# CAT1 (Catalase-1/2) in Glycine max

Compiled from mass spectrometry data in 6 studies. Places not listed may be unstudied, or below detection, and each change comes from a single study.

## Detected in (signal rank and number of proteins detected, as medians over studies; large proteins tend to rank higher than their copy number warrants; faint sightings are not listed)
leaf [rank 500 of 1900 (3 studies, 140 to 620)]
seed [rank 1000 of 3500 (1 study)]
alternative protein food [rank 1300 of 4300 (1 study)]

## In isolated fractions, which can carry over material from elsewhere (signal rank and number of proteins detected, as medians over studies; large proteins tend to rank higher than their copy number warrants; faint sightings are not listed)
root nodule, mitochondria [rank 120 of 2600 (1 study)]

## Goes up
low phosphate vs high phosphate [first trifoliate leaves of soybean (Williams 82) seedlings grown hydroponically]: 1.5-fold (n=3)